**Cavia porcellus FAM210B DUF1279 domain-containing protein**

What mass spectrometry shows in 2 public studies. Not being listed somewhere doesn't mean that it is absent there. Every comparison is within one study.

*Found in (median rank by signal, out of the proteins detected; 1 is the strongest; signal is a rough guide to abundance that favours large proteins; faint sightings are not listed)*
  choroid; no. 3800 of 6700 (1 study)
  retina; no. 3900 of 6600 (1 study)

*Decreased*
  aortic constriction plus isoproterenol heart failure vs sham control — left ventricle free wall of guinea pig hearts — 1.6x (n=4)